## fkbp2 (peptidylprolyl isomerase), Xenopus tropicalis [A9ULB7]

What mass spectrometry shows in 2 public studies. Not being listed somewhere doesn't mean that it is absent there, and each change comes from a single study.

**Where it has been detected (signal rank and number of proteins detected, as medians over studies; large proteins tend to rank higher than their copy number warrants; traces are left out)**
• embryo  no. 550 of 1900 (1 study)
• back skin  no. 750 of 2100 (1 study)
• toe tip  no. 790 of 2300 (1 study)
• toe tip with claw  no. 970 of 2100 (1 study)